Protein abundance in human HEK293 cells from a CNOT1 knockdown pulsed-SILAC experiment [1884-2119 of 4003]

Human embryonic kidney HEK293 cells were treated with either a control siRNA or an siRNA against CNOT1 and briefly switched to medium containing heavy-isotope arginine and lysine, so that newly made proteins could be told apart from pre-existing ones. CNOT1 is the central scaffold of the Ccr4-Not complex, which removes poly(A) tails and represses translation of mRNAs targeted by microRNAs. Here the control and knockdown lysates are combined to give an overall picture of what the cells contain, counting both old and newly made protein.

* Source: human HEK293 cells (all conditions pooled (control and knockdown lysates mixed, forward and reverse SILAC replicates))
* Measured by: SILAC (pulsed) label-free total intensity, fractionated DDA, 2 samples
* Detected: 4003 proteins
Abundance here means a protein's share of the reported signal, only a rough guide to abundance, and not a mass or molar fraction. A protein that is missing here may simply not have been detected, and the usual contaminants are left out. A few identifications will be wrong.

rank	gene name	protein name	amount (ppm)	seen in
1884	DIS3L2	DIS3-like exonuclease 2	57	2/2
1885	CHMP4A	Charged multivesicular body protein 4a	57	2/2
1886	RCC1	Regulator of chromosome condensation	57	2/2
1887	MRPS18C	Small ribosomal subunit protein bS18m	57	2/2
1888	UBAP2L	Ubiquitin-associated protein 2-like	57	2/2
1889	GBF1	Golgi-specific brefeldin A-resistance guanine nucleotide exchange factor 1	57	2/2
1890	KIFC1	Kinesin-like protein KIFC1	57	2/2
1891	RRS1	Ribosome biogenesis regulatory protein homolog	56	2/2
1892	KATNB1	Katanin p80 WD40 repeat-containing subunit B1	56	2/2
1893	PPP1R7	Protein phosphatase 1 regulatory subunit 7	56	2/2
1894	CETN2	Centrin-2	56	2/2
1895	PFKP	ATP-dependent 6-phosphofructokinase, platelet type	56	2/2
1896	VCPIP1	Deubiquitinating protein VCPIP1	56	2/2
1897	FAM114A2	Protein FAM114A2	56	2/2
1898	FOXJ3	Forkhead box protein J3	56	2/2
1899	LYRM2	LYR motif-containing protein 2	56	1/2
1900	BRD8	Bromodomain-containing protein 8	56	2/2
1901	PNISR	Arginine/serine-rich protein PNISR	55	2/2
1902	DDAH1	N(G),N(G)-dimethylarginine dimethylaminohydrolase 1	55	2/2
1903	TBL2	Transducin beta-like protein 2	55	2/2
1904	MAP7D1	MAP7 domain-containing protein 1	55	2/2
1905	BROX	BRO1 domain-containing protein BROX	55	2/2
1906	PYCR3	Pyrroline-5-carboxylate reductase 3	55	2/2
1907	ATP2B1	Plasma membrane calcium-transporting ATPase 1	55	2/2
1908	TYMS	Thymidylate synthase	55	2/2
1909	DVL2	Segment polarity protein dishevelled homolog DVL-2	55	2/2
1910	CORO7	Coronin-7	55	2/2
1911	FUNDC2	FUN14 domain-containing protein 2	55	2/2
1912	TACC1	Transforming acidic coiled-coil-containing protein 1	55	2/2
1913	TMSB15B/TMSB15A	Thymosin beta-15B	55	2/2
1914	ZC3H13	Zinc finger CCCH domain-containing protein 13	55	2/2
1915	PTTG1/PTTG2/PTTG3P	Securin	55	2/2
1916	NT5DC1	5'-nucleotidase domain-containing protein 1	55	2/2
1917	COX6A1	Cytochrome c oxidase subunit 6A1, mitochondrial	55	2/2
1918	MRPL40	Large ribosomal subunit protein mL40	54	2/2
1919	SLC16A1	Monocarboxylate transporter 1	54	2/2
1920	BLOC1S5	Biogenesis of lysosome-related organelles complex 1 subunit 5	54	2/2
1921	FAM118B	Protein FAM118B	54	2/2
1922	ELAC2	Zinc phosphodiesterase ELAC protein 2	54	2/2
1923	UTRN	Utrophin	54	2/2
1924	IPO9	Importin-9	54	2/2
1925	DDX19A	ATP-dependent RNA helicase DDX19A	54	2/2
1926	AP3D1	AP-3 complex subunit delta-1	54	2/2
1927	PRP4K	Serine/threonine-protein kinase PRP4 homolog	54	2/2
1928	HDDC3	Guanosine-3',5'-bis(diphosphate) 3'-pyrophosphohydrolase MESH1	54	2/2
1929	FIS1	Mitochondrial fission 1 protein	54	2/2
1930	SASS6	Spindle assembly abnormal protein 6 homolog	54	2/2
1931	TOX4	TOX high mobility group box family member 4	54	2/2
1932	ALKBH4	Alpha-ketoglutarate-dependent dioxygenase alkB homolog 4	54	2/2
1933	AP3B1	AP-3 complex subunit beta-1	54	2/2
1934	WDFY3	WD repeat and FYVE domain-containing protein 3	54	2/2
1935	CDC27	Cell division cycle protein 27 homolog	54	2/2
1936	DSN1	Kinetochore-associated protein DSN1 homolog	54	2/2
1937	UFC1	Ubiquitin-fold modifier-conjugating enzyme 1	53	2/2
1938	CLUH	Clustered mitochondria protein homolog	53	2/2
1939	CKS1B	Cyclin-dependent kinases regulatory subunit 1	53	2/2
1940	PFKL	ATP-dependent 6-phosphofructokinase, liver type	53	2/2
1941	DPM1	Dolichol-phosphate mannosyltransferase subunit 1	53	2/2
1942	SLC12A2	Solute carrier family 12 member 2	53	2/2
1943	SMIM12	Small integral membrane protein 12	53	2/2
1944	OGT	UDP-N-acetylglucosamine--peptide N-acetylglucosaminyltransferase 110 kDa subunit	53	2/2
1945	PPM1A	Protein phosphatase 1A	53	2/2
1946	DCTD	Deoxycytidylate deaminase	53	2/2
1947	FBL	rRNA 2'-O-methyltransferase fibrillarin	53	2/2
1948	RAB35	Ras-related protein Rab-35	53	2/2
1949	CEP85L/STMP1	Centrosomal protein of 85 kDa-like	53	2/2
1950	CTBP1	C-terminal-binding protein 1	53	2/2
1951	TWF2	Twinfilin-2	53	2/2
1952	CUL2	Cullin-2	53	2/2
1953	WAPL	Wings apart-like protein homolog	53	2/2
1954	NCKAP1	Nck-associated protein 1	53	2/2
1955	NMT1	Glycylpeptide N-tetradecanoyltransferase 1	53	2/2
1956	TLE3	Transducin-like enhancer protein 3	53	2/2
1957	EHBP1	EH domain-binding protein 1	52	2/2
1958	DDA1	DET1- and DDB1-associated protein 1	52	2/2
1959	NCBP2	Nuclear cap-binding protein subunit 2	52	2/2
1960	LIN54	Protein lin-54 homolog	52	2/2
1961	CHMP1B	Charged multivesicular body protein 1b	52	1/2
1962	ASPSCR1	Tether containing UBX domain for GLUT4	52	2/2
1963	VGLL4	Transcription cofactor vestigial-like protein 4	52	2/2
1964	TSPYL1	Testis-specific Y-encoded-like protein 1	52	2/2
1965	NIPBL	Nipped-B-like protein	52	2/2
1966	NEMF	Ribosome quality control complex subunit NEMF	52	2/2
1967	SUGP2	SURP and G-patch domain-containing protein 2	52	2/2
1968	CAPNS1	Calpain small subunit 1	52	2/2
1969	ACYP1	Acylphosphatase-1	52	2/2
1970	EWSR1	RNA-binding protein EWS	52	1/2
1971	GINS3	DNA replication complex GINS protein PSF3	52	2/2
1972	PPIL4	Peptidyl-prolyl cis-trans isomerase-like 4	52	2/2
1973	SH3GLB2	Endophilin-B2	52	2/2
1974	BAIAP2L1	BAR/IMD domain-containing adapter protein 2-like 1	52	2/2
1975	PHF6	PHD finger protein 6	52	2/2
1976	DCP1B	mRNA-decapping enzyme 1B	52	2/2
1977	BET1	BET1 homolog	51	1/2
1978	SUPT5H	Transcription elongation factor SPT5	51	2/2
1979	HNRNPUL2	Heterogeneous nuclear ribonucleoprotein U-like protein 2	51	2/2
1980	BLMH	Bleomycin hydrolase	51	2/2
1981	OTUB1	Ubiquitin thioesterase OTUB1	51	2/2
1982	TUBB2B/TUBB2A	Tubulin beta-2B chain	51	2/2
1983	ESYT1	Extended synaptotagmin-1	51	2/2
1984	UBL4A	Ubiquitin-like protein 4A	51	2/2
1985	DHX40	Probable ATP-dependent RNA helicase DHX40	51	2/2
1986	TXNRD1	Thioredoxin reductase 1, cytoplasmic	51	2/2
1987	LGMN	Legumain	51	2/2
1988	ACADM	Medium-chain specific acyl-CoA dehydrogenase, mitochondrial	51	2/2
1989	SMU1	WD40 repeat-containing protein SMU1	51	2/2
1990	POLR1G	DNA-directed RNA polymerase I subunit RPA34	51	2/2
1991	TATDN1	Deoxyribonuclease TATDN1	51	2/2
1992	GPX1	Glutathione peroxidase 1	51	2/2
1993	ACTR3	Actin-related protein 3	51	2/2
1994	ANKLE2	Ankyrin repeat and LEM domain-containing protein 2	51	2/2
1995	KMT2D	Histone-lysine N-methyltransferase 2D	50	2/2
1996	BSDC1	BSD domain-containing protein 1	50	2/2
1997	ENAH	Protein enabled homolog	50	1/2
1998	ARHGEF7	Rho guanine nucleotide exchange factor 7	50	2/2
1999	COX6B1	Cytochrome c oxidase subunit 6B1	50	2/2
2000	DARS1	Aspartate--tRNA ligase, cytoplasmic	50	2/2
2001	TMEM43	Transmembrane protein 43	50	2/2
2002	LUC7L3	Luc7-like protein 3	50	2/2
2003	LAMP1	Lysosome-associated membrane glycoprotein 1	50	2/2
2004	GGA1	ADP-ribosylation factor-binding protein GGA1	50	2/2
2005	TBCC	Tubulin-specific chaperone C	50	2/2
2006	MAP2K4	Dual specificity mitogen-activated protein kinase kinase 4	50	2/2
2007	RBM28	RNA-binding protein 28	50	2/2
2008	EP400	E1A-binding protein p400	50	2/2
2009	CSRP2	Cysteine and glycine-rich protein 2	50	2/2
2010	IRGQ	Immunity-related GTPase family Q protein	50	2/2
2011	H1-1	Histone H1.1	50	2/2
2012	MAP1S	Microtubule-associated protein 1S	50	2/2
2013	TUT4	Terminal uridylyltransferase 4	49	2/2
2014	BUD31	Protein BUD31 homolog	49	2/2
2015	ANXA4	Annexin A4	49	2/2
2016	SDE2	Splicing regulator SDE2	49	2/2
2017	ZNRF2	E3 ubiquitin-protein ligase ZNRF2	49	2/2
2018	RDH14	Retinol dehydrogenase 14	49	1/2
2019	RPP30	Ribonuclease P protein subunit p30	49	2/2
2020	MCM5	DNA replication licensing factor MCM5	49	2/2
2021	RTF2	Replication termination factor 2	49	2/2
2022	ALDOC	Fructose-bisphosphate aldolase C	49	2/2
2023	ENOPH1	Enolase-phosphatase E1	49	2/2
2024	CEP85	Centrosomal protein of 85 kDa	49	2/2
2025	RBFOX2	RNA binding protein fox-1 homolog 2	49	2/2
2026	TOMM20	Mitochondrial import receptor subunit TOM20 homolog	49	2/2
2027	AKIRIN2	Akirin-2	49	2/2
2028	CASP7	Caspase-7	49	2/2
2029	NUDT5	ADP-sugar pyrophosphatase	49	2/2
2030	XPNPEP1	Xaa-Pro aminopeptidase 1	49	2/2
2031	STK4	Serine/threonine-protein kinase 4	49	2/2
2032	TBC1D4	TBC1 domain family member 4	48	2/2
2033	CIAO2B	Cytosolic iron-sulfur assembly component 2B	48	2/2
2034	BRD3	Bromodomain-containing protein 3	48	2/2
2035	CDK7	Cyclin-dependent kinase 7	48	2/2
2036	COIL	Coilin	48	2/2
2037	MED20	Mediator of RNA polymerase II transcription subunit 20	48	1/2
2038	ANXA3	Annexin A3	48	2/2
2039	DOCK7	Dedicator of cytokinesis protein 7	48	2/2
2040	KIAA2013	Uncharacterized protein KIAA2013	48	2/2
2041	AIF1L	Allograft inflammatory factor 1-like	48	2/2
2042	WDR33	pre-mRNA 3' end processing protein WDR33	48	2/2
2043	BLM	RecQ-like DNA helicase BLM	48	2/2
2044	NHLRC2	NHL repeat-containing protein 2	47	2/2
2045	ACTG1	Actin, cytoplasmic 2	47	2/2
2046	CAB39	Calcium-binding protein 39	47	2/2
2047	PPP3R1	Calcineurin subunit B type 1	47	2/2
2048	TRAPPC3	Trafficking protein particle complex subunit 3	47	2/2
2049	ABI1	Abl interactor 1	47	2/2
2050	ERICH1	Glutamate-rich protein 1	47	2/2
2051	ADD2	Beta-adducin	47	2/2
2052	LNPK	Endoplasmic reticulum junction formation protein lunapark	47	2/2
2053	RBM22	Pre-mRNA-splicing factor RBM22	47	2/2
2054	MRPS31	Small ribosomal subunit protein mS31	47	2/2
2055	CHD1	Chromodomain-helicase-DNA-binding protein 1	47	2/2
2056	SMARCC2	SWI/SNF complex subunit SMARCC2	47	2/2
2057	LZIC	Protein LZIC	47	2/2
2058	COQ7	NADPH-dependent 3-demethoxyubiquinone 3-hydroxylase, mitochondrial	47	2/2
2059	POLR1A	DNA-directed RNA polymerase I subunit RPA1	47	2/2
2060	CTH	Cystathionine gamma-lyase	47	2/2
2061	DHX38	Pre-mRNA-splicing factor ATP-dependent RNA helicase PRP16	47	2/2
2062	TOR1AIP1	Torsin-1A-interacting protein 1	47	2/2
2063	CCDC22	Coiled-coil domain-containing protein 22	47	2/2
2064	SLBP	Histone RNA hairpin-binding protein	46	2/2
2065	METTL2B/METTL2A	tRNA N(3)-cytidine methyltransferase METTL2B	46	2/2
2066	ITPK1	Inositol-tetrakisphosphate 1-kinase	46	2/2
2067	RALA	Ras-related protein Ral-A	46	2/2
2068	GPD2	Glycerol-3-phosphate dehydrogenase, mitochondrial	46	2/2
2069	ARPC1A	Actin-related protein 2/3 complex subunit 1A	46	2/2
2070	ERVK3-1	Endogenous retrovirus group K3 member 1	46	2/2
2071	TAX1BP3	Tax1-binding protein 3	46	2/2
2072	CAMK1	Calcium/calmodulin-dependent protein kinase type 1	46	2/2
2073	COPZ1	Coatomer subunit zeta-1	46	2/2
2074	TP53RK	EKC/KEOPS complex subunit TP53RK	46	2/2
2075	MCRIP1	Mapk-regulated corepressor-interacting protein 1	46	2/2
2076	RNF114	E3 ubiquitin-protein ligase RNF114	46	2/2
2077	CUL4B	Cullin-4B	46	2/2
2078	KLC1	Kinesin light chain 1	46	2/2
2079	ZC2HC1A	Zinc finger C2HC domain-containing protein 1A	46	2/2
2080	PTPN1	Tyrosine-protein phosphatase non-receptor type 1	46	2/2
2081	CENPU	Centromere protein U	46	2/2
2082	FLNC	Filamin-C	46	2/2
2083	TIMM10	Mitochondrial import inner membrane translocase subunit Tim10	46	2/2
2084	AFF4	AF4/FMR2 family member 4	45	2/2
2085	WTAP	Pre-mRNA-splicing regulator WTAP	45	2/2
2086	RAD54L2	Helicase ARIP4	45	1/2
2087	RPS27	Small ribosomal subunit protein eS27	45	2/2
2088	SPDL1	Protein Spindly	45	1/2
2089	MTCH2	Mitochondrial carrier homolog 2	45	2/2
2090	CWC27	Spliceosome-associated protein CWC27 homolog	45	1/2
2091	CUTC	Copper homeostasis protein cutC homolog	45	2/2
2092	SRPRA	Signal recognition particle receptor subunit alpha	45	2/2
2093	OXSR1	Serine/threonine-protein kinase OSR1	45	2/2
2094	ISCU	Iron-sulfur cluster assembly enzyme ISCU	45	2/2
2095	PPP2CB/PPP2CA	Serine/threonine-protein phosphatase 2A catalytic subunit beta isoform	45	2/2
2096	NDUFS3	NADH dehydrogenase [ubiquinone] iron-sulfur protein 3, mitochondrial	45	2/2
2097	NDUFB9	NADH dehydrogenase [ubiquinone] 1 beta subcomplex subunit 9	45	2/2
2098	FNDC3A	Fibronectin type-III domain-containing protein 3A	44	2/2
2099	NDUFV2	NADH dehydrogenase [ubiquinone] flavoprotein 2, mitochondrial	44	2/2
2100	MRPS27	Small ribosomal subunit protein mS27	44	2/2
2101	PRKACA	cAMP-dependent protein kinase catalytic subunit alpha	44	2/2
2102	PPP6R1	Serine/threonine-protein phosphatase 6 regulatory subunit 1	44	2/2
2103	RPIA	Ribose-5-phosphate isomerase	44	2/2
2104	COPS2	COP9 signalosome complex subunit 2	44	2/2
2105	TPD52L1	Tumor protein D53	44	2/2
2106	ANAPC7	Anaphase-promoting complex subunit 7	44	2/2
2107	CNOT2	CCR4-NOT transcription complex subunit 2	44	2/2
2108	IPO7	Importin-7	44	2/2
2109	VRK1	Serine/threonine-protein kinase VRK1	44	2/2
2110	NF2	Merlin	43	1/2
2111	HMGN2	Non-histone chromosomal protein HMG-17	43	2/2
2112	SLC2A1	Solute carrier family 2, facilitated glucose transporter member 1	43	2/2
2113	KDM2A	Lysine-specific demethylase 2A	43	2/2
2114	MRPS10	Small ribosomal subunit protein uS10m	43	2/2
2115	SS18	Protein SSXT	43	2/2
2116	TICAM2/TMED7	TIR domain-containing adapter molecule 2	43	2/2
2117	FADD	FAS-associated death domain protein	43	2/2
2118	IGF2BP2	Insulin-like growth factor 2 mRNA-binding protein 2	43	2/2
2119	GGA3	ADP-ribosylation factor-binding protein GGA3	43	2/2